# Mus musculus Q3UPC7 – Uncharacterized protein KIAA0825 homolog

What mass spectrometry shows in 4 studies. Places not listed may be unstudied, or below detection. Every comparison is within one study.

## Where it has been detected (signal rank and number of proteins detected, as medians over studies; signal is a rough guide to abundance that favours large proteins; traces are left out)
cortical GFP-negative cells [#2900 of 4700 (1 study)]
cortical neurons [#3900 of 8600 (1 study)]
lung [#4000 of 6600 (1 study)]

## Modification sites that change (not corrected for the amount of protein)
S336 and/or S338 phosphorylation (Q3UPC7): 72 h of epiblast-like cell induction vs untreated [mouse embryonic stem cells (E14TG2a) differentiated towards epiblast-like cells]: quantified only in 0 min (n=4)